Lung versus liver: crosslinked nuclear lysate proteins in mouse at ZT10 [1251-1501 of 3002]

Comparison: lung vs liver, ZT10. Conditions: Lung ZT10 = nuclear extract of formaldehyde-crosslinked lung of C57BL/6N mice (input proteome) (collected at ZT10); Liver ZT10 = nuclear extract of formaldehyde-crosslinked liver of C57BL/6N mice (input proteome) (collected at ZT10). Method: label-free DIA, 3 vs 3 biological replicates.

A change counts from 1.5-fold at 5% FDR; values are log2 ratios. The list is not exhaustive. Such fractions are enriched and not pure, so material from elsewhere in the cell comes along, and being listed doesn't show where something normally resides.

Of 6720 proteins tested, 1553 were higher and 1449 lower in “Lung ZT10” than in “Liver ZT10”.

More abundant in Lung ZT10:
- Pals1 (Protein PALS1); +2.8, 3/3 agree
- Hip1 (Huntingtin-interacting protein 1); +2.8, 3/3 agree
- Cbl (E3 ubiquitin-protein ligase CBL); +2.8, 3/3 agree
- Arhgap23 (Rho GTPase-activating protein 23); +2.8, 3/3 agree
- H2ac21 (Histone H2A type 2-B); +2.8, 3/3 agree
- Gnai2 (Guanine nucleotide-binding protein G(i) subunit alpha-2); +2.8, 3/3 agree
- Enpep (Glutamyl aminopeptidase); +2.8, 3/3 agree
- Dock6 (Dedicator of cytokinesis protein 6); +2.7, 3/3 agree
- Gyg1 (Glycogenin-1); +2.7, 3/3 agree
- Myh6 (Myosin-6); +2.7, 3/3 agree
- Vcam1 (Vascular cell adhesion protein 1); +2.7, 3/3 agree
- Rsu1 (Ras suppressor protein 1); +2.7, 3/3 agree
- Arhgef15 (Rho guanine nucleotide exchange factor 15); +2.7, 3/3 agree
- Skap2 (Src kinase-associated phosphoprotein 2); +2.7, 3/3 agree
- Actn1 (Alpha-actinin-1); +2.7, 3/3 agree
- Lrch3 (DISP complex protein LRCH3); +2.7, 3/3 agree
- Prkd2 (Serine/threonine-protein kinase D2); +2.7, 3/3 agree
- Cyria (CYFIP-related Rac1 interactor A); +2.7, 3/3 agree
- Kdr (Vascular endothelial growth factor receptor 2); +2.7, 3/3 agree
- Clu (Clusterin); +2.7, 3/3 agree
- Git1 (ARF GTPase-activating protein GIT1); +2.7, 3/3 agree
- Klc1 (Kinesin light chain 1); +2.7, 3/3 agree
- Shroom3 (Protein Shroom3); +2.7, 3/3 agree
- Capg (Macrophage-capping protein); +2.7, 3/3 agree
- Syde1 (Rho GTPase-activating protein SYDE1); +2.7, 3/3 agree
- Vat1 (Synaptic vesicle membrane protein VAT-1 homolog); +2.7, 3/3 agree
- Rras2 (Ras-related protein R-Ras2); +2.7, 3/3 agree
- Trip6 (Thyroid receptor-interacting protein 6); +2.6, 3/3 agree
- Marcks (Myristoylated alanine-rich C-kinase substrate); +2.6, 3/3 agree
- Itga1 (Integrin alpha-1); +2.6, 3/3 agree
- Cap1 (Adenylyl cyclase-associated protein 1); +2.6, 3/3 agree
- Hs2st1 (Heparan sulfate 2-O-sulfotransferase 1); +2.6, 3/3 agree
- She (SH2 domain-containing adapter protein E); +2.6, 3/3 agree
- Pdlim3 (PDZ and LIM domain protein 3); +2.6, 3/3 agree
- P4ha1 (Prolyl 4-hydroxylase subunit alpha-1); +2.6, 3/3 agree
- Ccdc141 (Coiled-coil domain-containing protein 141); +2.6, 3/3 agree
- Pkm (Pyruvate kinase PKM); +2.6, 3/3 agree
- Ankrd44 (Serine/threonine-protein phosphatase 6 regulatory ankyrin repeat subunit B); +2.6, 3/3 agree
- Hspa12a (Heat shock 70 kDa protein 12A); +2.6, 3/3 agree
- Ppp1r9b (Neurabin-2); +2.6, 3/3 agree
- Pfkp (ATP-dependent 6-phosphofructokinase, platelet type); +2.6, 3/3 agree
- Elmo1 (Engulfment and cell motility protein 1); +2.6, 3/3 agree
- Arhgap6 (Rho GTPase-activating protein 6); +2.6, 3/3 agree
- Uchl1 (Ubiquitin carboxyl-terminal hydrolase isozyme L1); +2.6, 3/3 agree
- Col3a1 (Collagen alpha-1(III) chain); +2.6, 3/3 agree
- Ppp3r1 (Calcineurin subunit B type 1); +2.6, 3/3 agree
- Rasgrp2 (RAS guanyl-releasing protein 2); +2.6, 3/3 agree
- Poglut3 (Protein O-glucosyltransferase 3); +2.6, 3/3 agree
- Actg2 (Actin, gamma-enteric smooth muscle); +2.5, 3/3 agree
- Nrp2 (Neuropilin-2); +2.5, 3/3 agree
- Trim3 (Tripartite motif-containing protein 3); +2.5, 3/3 agree
- Fgb (Fibrinogen beta chain); +2.5, 3/3 agree
- Pyhin1 (Pyrin and HIN domain-containing protein 1); +2.5, 3/3 agree
- Camk2d (Calcium/calmodulin-dependent protein kinase type II subunit delta); +2.5, 3/3 agree
- Serpinb6 (Serpin B6); +2.5, 3/3 agree
- Capn2 (Calpain-2 catalytic subunit); +2.5, 3/3 agree
- Magi3 (Membrane-associated guanylate kinase, WW and PDZ domain-containing protein 3); +2.5, 3/3 agree
- Lnpep (Leucyl-cystinyl aminopeptidase); +2.5, 3/3 agree
- Sptan1 (Spectrin alpha chain, non-erythrocytic 1); +2.5, 3/3 agree
- Itgb2 (Integrin beta-2); +2.5, 3/3 agree
- Rhog (Rho-related GTP-binding protein RhoG); +2.5, 3/3 agree
- Plin1 (Perilipin-1); +2.5, 3/3 agree
- Esyt1 (Extended synaptotagmin-1); +2.5, 3/3 agree
- Ankrd13a (Ankyrin repeat domain-containing protein 13A); +2.5, 3/3 agree
- Pcdh12 (Protocadherin-12); +2.5, 3/3 agree
- Poc5 (Centrosomal protein POC5); +2.5, 3/3 agree
- Cmtm6 (CKLF-like MARVEL transmembrane domain-containing protein 6); +2.5, 3/3 agree
- Arhgef26 (Rho guanine nucleotide exchange factor (GEF) 26); +2.5, 3/3 agree
- Mapk3 (Mitogen-activated protein kinase 3); +2.5, 3/3 agree
- Itgav (Integrin alpha-V); +2.5, 3/3 agree
- Caskin2 (Caskin-2); +2.5, 3/3 agree
- Slc39a4 (Zinc transporter ZIP4); +2.5, 3/3 agree
- Rala (Ras-related protein Ral-A); +2.5, 3/3 agree
- Gnb4 (Guanine nucleotide-binding protein subunit beta-4); +2.5, 3/3 agree
- Atp2b1 (Plasma membrane calcium-transporting ATPase 1); +2.5, 3/3 agree
- H2-Ab1 (H-2 class II histocompatibility antigen, A beta chain); +2.5, 3/3 agree
- Coro1c (Coronin-1C); +2.5, 3/3 agree
- Tns3 (Tensin-3); +2.5, 3/3 agree
- Ptpn14 (Tyrosine-protein phosphatase non-receptor type 14); +2.5, 2/2 agree
- Septin11 (Septin-11); +2.5, 3/3 agree
- P3h1 (Prolyl 3-hydroxylase 1); +2.5, 3/3 agree
- Aida (Axin interactor, dorsalization-associated protein); +2.4, 3/3 agree
- Add3 (Gamma-adducin); +2.4, 3/3 agree
- Lrrc8a (Volume-regulated anion channel subunit LRRC8A); +2.4, 3/3 agree
- Rock2 (Rho-associated protein kinase 2); +2.4, 3/3 agree
- Urb1 (Nucleolar pre-ribosomal-associated protein 1); +2.4, 2/2 agree
- Fkbp9 (Peptidyl-prolyl cis-trans isomerase FKBP9); +2.4, 3/3 agree
- Tcp11l1 (T-complex protein 11-like protein 1); +2.4, 3/3 agree
- Pck2 (Phosphoenolpyruvate carboxykinase [GTP], mitochondrial); +2.4, 3/3 agree
- Arhgap45 (Rho GTPase-activating protein 45); +2.4, 3/3 agree
- Pear1 (Platelet endothelial aggregation receptor 1); +2.4, 3/3 agree
- Cma1 (Chymase); +2.4, 3/3 agree
- Crip1 (Cysteine-rich protein 1); +2.4, 3/3 agree
- Actr1a (Alpha-centractin); +2.4, 3/3 agree
- Tbc1d1 (TBC1 domain family member 1); +2.4, 3/3 agree
- Rusc2 (AP-4 complex accessory subunit RUSC2); +2.4, 3/3 agree
- Eps8 (Epidermal growth factor receptor kinase substrate 8); +2.4, 3/3 agree

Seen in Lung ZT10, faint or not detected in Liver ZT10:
- Fras1 (Extracellular matrix organizing protein FRAS1); 3/3 replicates
- Sgca (Alpha-sarcoglycan); 3/3 replicates
- Lamc3 (Laminin subunit gamma-3); 3/3 replicates
- Slc12a6 (Solute carrier family 12 member 6); 3/3 replicates
- Nfat5 (Nuclear factor of activated T-cells 5); 3/3 replicates
- Adgrg1 (Adhesion G-protein coupled receptor G1); 3/3 replicates
- Gfra2 (GDNF family receptor alpha-2); 3/3 replicates
- Osbpl7 (Oxysterol-binding protein); 3/3 replicates
- Tamalin (General receptor for phosphoinositides 1-associated scaffold protein); 3/3 replicates
- Pld2 (Phospholipase D2); 3/3 replicates
- Dgke (Diacylglycerol kinase epsilon); 3/3 replicates
- Cybrd1 (Plasma membrane ascorbate-dependent reductase CYBRD1); 3/3 replicates
- Zdhhc3 (Palmitoyltransferase ZDHHC3); 3/3 replicates
- Lrrc75a (Leucine-rich repeat-containing protein 75A); 3/3 replicates
- Itih5 (Inter-alpha-trypsin inhibitor heavy chain H5); 3/3 replicates
- Csnk1g1 (Casein kinase I isoform gamma-1); 3/3 replicates
- Timp2 (Metalloproteinase inhibitor 2); 3/3 replicates
- Tcf3 (Transcription factor E2-alpha); 3/3 replicates
- Pfn2 (Profilin-2); 3/3 replicates
- Slamf1 (Signaling lymphocytic activation molecule); 3/3 replicates
- Bspry (B box and SPRY domain-containing protein); 3/3 replicates
- Piezo1 (Piezo-type mechanosensitive ion channel component 1); 3/3 replicates
- Ncs1 (Neuronal calcium sensor 1); 3/3 replicates
- Ppp1r14c (Protein phosphatase 1 regulatory subunit 14C); 3/3 replicates
- Spata18 (Mitochondria-eating protein); 3/3 replicates
- Mamdc2 (MAM domain-containing protein 2); 3/3 replicates
- Lat (Linker for activation of T-cells family member 1); 3/3 replicates
- Epcam (Epithelial cell adhesion molecule); 3/3 replicates
- Cchcr1 (Coiled-coil alpha-helical rod protein 1); 3/3 replicates
- Rassf2 (Ras association domain-containing protein 2); 3/3 replicates
- B9d2 (B9 domain-containing protein 2); 3/3 replicates
- Plekho1 (Pleckstrin homology domain-containing family O member 1); 3/3 replicates
- Igf1r (Insulin-like growth factor 1 receptor); 3/3 replicates
- Cx3cl1 (Fractalkine); 3/3 replicates
- Fam193b (Protein FAM193B); 3/3 replicates
- Dennd5a (DENN domain-containing protein 5A); 3/3 replicates
- Dok1 (Docking protein 1); 3/3 replicates
- Ptges (Prostaglandin E synthase); 3/3 replicates
- Kmt2a (Histone-lysine N-methyltransferase 2A); 3/3 replicates
- Col7a1 (Collagen alpha-1(VII) chain); 3/3 replicates
- Dync2li1 (Cytoplasmic dynein 2 light intermediate chain 1); 3/3 replicates
- Plcl1 (Inactive phospholipase C-like protein 1); 3/3 replicates
- Hapln1 (Hyaluronan and proteoglycan link protein 1); 3/3 replicates
- Rab38 (Ras-related protein Rab-38); 3/3 replicates
- Ltbp3 (Latent-transforming growth factor beta-binding protein 3); 3/3 replicates
- Mvb12b (Multivesicular body subunit 12B); 3/3 replicates
- Wwc2 (Protein WWC2); 3/3 replicates
- Sclt1 (Sodium channel and clathrin linker 1); 3/3 replicates
- Spats2l (SPATS2-like protein); 3/3 replicates
- Itgam (Integrin alpha-M); 3/3 replicates
- Nedd9 (Enhancer of filamentation 1); 3/3 replicates
- Gpx8 (Probable glutathione peroxidase 8); 3/3 replicates
- Gja5 (Gap junction alpha-5 protein); 3/3 replicates
- Svep1 (Sushi, von Willebrand factor type A, EGF and pentraxin domain-containing protein 1); 3/3 replicates
- Efna1 (Ephrin-A1); 3/3 replicates
- Nudt3 (Diphosphoinositol polyphosphate phosphohydrolase 1); 3/3 replicates
- Rasgrf2 (Ras-specific guanine nucleotide-releasing factor 2); 3/3 replicates
- Tnfaip8l2 (Tumor necrosis factor alpha-induced protein 8-like protein 2); 3/3 replicates

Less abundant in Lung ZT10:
- Echs1 (Enoyl-CoA hydratase, mitochondrial); -2.6, 3/3 agree
- Mrpl18 (Large ribosomal subunit protein uL18m); -2.6, 3/3 agree
- Retsat (All-trans-retinol 13,14-reductase); -2.6, 2/2 agree
- Mrps18b (Small ribosomal subunit protein mS40); -2.6, 3/3 agree
- Timm13 (Mitochondrial import inner membrane translocase subunit Tim13); -2.6, 3/3 agree
- Hint2 (Adenosine 5'-monophosphoramidase HINT2); -2.6, 3/3 agree
- Mrps9 (Small ribosomal subunit protein uS9m); -2.5, 3/3 agree
- Srr (Serine racemase); -2.5, 2/2 agree
- Pgrmc1 (Membrane-associated progesterone receptor component 1); -2.5, 3/3 agree
- Gphn (Gephyrin); -2.5, 3/3 agree
- Decr1 (2,4-dienoyl-CoA reductase [(3E)-enoyl-CoA-producing], mitochondrial); -2.5, 3/3 agree
- Hspd1 (60 kDa heat shock protein, mitochondrial); -2.5, 3/3 agree
- Rmdn1 (Regulator of microtubule dynamics protein 1); -2.5, 3/3 agree
- Osgep (tRNA N6-adenosine threonylcarbamoyltransferase); -2.5, 3/3 agree
- Gstm7 (Glutathione S-transferase Mu 7); -2.5, 3/3 agree
- Mat2a (S-adenosylmethionine synthase isoform type-2); -2.5, 3/3 agree
- Hdhd5 (Haloacid dehalogenase-like hydrolase domain-containing 5); -2.5, 3/3 agree
- Abca6 (ATP-binding cassette sub-family A member 6); -2.5, 3/3 agree
- Rmdn3 (Regulator of microtubule dynamics protein 3); -2.5, 3/3 agree
- Pmpcb (Mitochondrial-processing peptidase subunit beta); -2.5, 3/3 agree
- Man1a1 (Mannosyl-oligosaccharide 1,2-alpha-mannosidase IA); -2.5, 3/3 agree
- Acsm5 (Acyl-coenzyme A synthetase ACSM5, mitochondrial); -2.5, 2/2 agree
- Flad1 (FAD synthase); -2.5, 3/3 agree
- Sdhb (Succinate dehydrogenase [ubiquinone] iron-sulfur subunit, mitochondrial); -2.5, 3/3 agree
- Mrpl22 (Large ribosomal subunit protein uL22m); -2.5, 3/3 agree
- Abcd3 (ATP-binding cassette sub-family D member 3); -2.5, 3/3 agree
- Adi1 (Acireductone dioxygenase); -2.5, 3/3 agree
- Eci2 (Enoyl-CoA delta isomerase 2); -2.5, 3/3 agree
- Cyp2d22 (Cytochrome P450); -2.5, 3/3 agree
- Acadvl (Very long-chain specific acyl-CoA dehydrogenase, mitochondrial); -2.5, 3/3 agree
- Sdha (Succinate dehydrogenase [ubiquinone] flavoprotein subunit, mitochondrial); -2.5, 3/3 agree
- Ctsz (Cathepsin Z); -2.5, 3/3 agree
- Oat (Ornithine aminotransferase, mitochondrial); -2.5, 3/3 agree
- Mix23 (Protein MIX23); -2.5, 3/3 agree
- Dcaf11 (DDB1- and CUL4-associated factor 11); -2.5, 3/3 agree
- Hspa9 (Stress-70 protein, mitochondrial); -2.4, 3/3 agree
- Hspe1 (10 kDa heat shock protein, mitochondrial); -2.4, 3/3 agree
- Zfp69 (Zinc finger protein 69); -2.4, 2/2 agree
- Cyp4v2 (Cytochrome P450 4V2); -2.4, 3/3 agree
- Adh5 (Alcohol dehydrogenase class-3); -2.4, 3/3 agree
- Me1 (NADP-dependent malic enzyme); -2.4, 3/3 agree
- Hadhb (Trifunctional enzyme subunit beta, mitochondrial); -2.4, 3/3 agree
- Cd1d1 (Antigen-presenting glycoprotein CD1d1); -2.4, 3/3 agree
- Hibadh (3-hydroxyisobutyrate dehydrogenase, mitochondrial); -2.4, 3/3 agree
- Dgat1 (Diacylglycerol O-acyltransferase 1); -2.4, 3/3 agree
- Gfm2 (Ribosome-releasing factor 2, mitochondrial); -2.4, 3/3 agree
- Eif1a (Eukaryotic translation initiation factor 1A); -2.4, 3/3 agree
- Lrpprc (Leucine-rich PPR motif-containing protein, mitochondrial); -2.4, 3/3 agree
- Tmem214 (Transmembrane protein 214); -2.4, 3/3 agree
- Ddt (D-dopachrome decarboxylase); -2.4, 3/3 agree
- Acot13 (Acyl-coenzyme A thioesterase 13); -2.4, 3/3 agree
- Rdh11 (Retinol dehydrogenase 11); -2.4, 3/3 agree
- Krt18 (Keratin, type I cytoskeletal 18); -2.4, 3/3 agree
- Cycs (Cytochrome c, somatic); -2.4, 3/3 agree
- Fasn (Fatty acid synthase); -2.4, 3/3 agree
- Poldip2 (Polymerase delta-interacting protein 2); -2.4, 3/3 agree
- Nudt6 (Nucleoside diphosphate-linked moiety X motif 6); -2.4, 3/3 agree
- Trpc4 (Short transient receptor potential channel 4); -2.4, 2/2 agree
- Ssr3 (Translocon-associated protein subunit gamma); -2.4, 3/3 agree
- Mcee (Methylmalonyl-CoA epimerase, mitochondrial); -2.4, 3/3 agree
- Dnaja3 (DnaJ homolog subfamily A member 3, mitochondrial); -2.4, 3/3 agree
- Esd (S-formylglutathione hydrolase); -2.4, 3/3 agree
- Mrpl11 (Large ribosomal subunit protein uL11m); -2.4, 3/3 agree
- Mrpl32 (Large ribosomal subunit protein bL32m); -2.4, 2/2 agree
- Pals2 (Protein PALS2); -2.4, 3/3 agree
- Aldh16a1 (Aldehyde dehydrogenase family 16 member A1); -2.4, 3/3 agree
- Gpcpd1 (Glycerophosphocholine phosphodiesterase GPCPD1); -2.4, 3/3 agree
- Sorbs2 (Sorbin and SH3 domain-containing protein 2); -2.4, 3/3 agree
- Naaladl2 (N-acetylated alpha-linked acidic dipeptidase-like 2); -2.4, 3/3 agree
- Eci1 (Enoyl-CoA delta isomerase 1, mitochondrial); -2.4, 3/3 agree
- Txn2 (Thioredoxin, mitochondrial); -2.3, 3/3 agree
- Pabpc4 (Polyadenylate-binding protein); -2.3, 3/3 agree
- Rpusd3 (Mitochondrial mRNA pseudouridine synthase Rpusd3); -2.3, 2/2 agree
- Mrpl1 (Large ribosomal subunit protein uL1m); -2.3, 3/3 agree
- Parl (Presenilin-associated rhomboid-like protein, mitochondrial); -2.3, 2/2 agree
- Myh7 (Myosin-7); -2.3, 3/3 agree
- Mrps11 (Small ribosomal subunit protein uS11m); -2.3, 3/3 agree
- Ech1 (Delta(3,5)-Delta(2,4)-dienoyl-CoA isomerase, mitochondrial); -2.3, 3/3 agree
- Rbpms2 (RNA-binding protein with multiple splicing 2); -2.3, 3/3 agree
- Larp1b (La ribonucleoprotein 1B); -2.3, 2/2 agree
- Cebpa (CCAAT/enhancer-binding protein alpha); -2.3, 3/3 agree
- Ppcs (Phosphopantothenate--cysteine ligase); -2.3, 3/3 agree
- Hsd17b7 (3-keto-steroid reductase/17-beta-hydroxysteroid dehydrogenase 7); -2.3, 2/2 agree
- Lactb (Serine beta-lactamase-like protein LACTB, mitochondrial); -2.3, 3/3 agree
- Acad10 (Acyl-CoA dehydrogenase family member 10); -2.3, 3/3 agree
- Ptcd1 (Pentatricopeptide repeat-containing protein 1, mitochondrial); -2.3, 2/2 agree
- Atp5mj (ATP synthase F(0) complex subunit j, mitochondrial); -2.3, 3/3 agree
- Timm8a1 (Mitochondrial import inner membrane translocase subunit Tim8 A); -2.3, 3/3 agree
- Prkaa2 (5'-AMP-activated protein kinase catalytic subunit alpha-2); -2.3, 3/3 agree
- Acad8 (Isobutyryl-CoA dehydrogenase, mitochondrial); -2.3, 3/3 agree
- Pgghg (Protein-glucosylgalactosylhydroxylysine glucosidase); -2.3, 3/3 agree
- Mrpl49 (Large ribosomal subunit protein mL49); -2.3, 3/3 agree
- Mrps14 (Small ribosomal subunit protein uS14m); -2.3, 3/3 agree
- Rgl3 (Ral guanine nucleotide dissociation stimulator-like 3); -2.3, 3/3 agree
- Timmdc1 (Complex I assembly factor TIMMDC1, mitochondrial); -2.3, 3/3 agree
- Pgk1 (Phosphoglycerate kinase 1); -2.3, 3/3 agree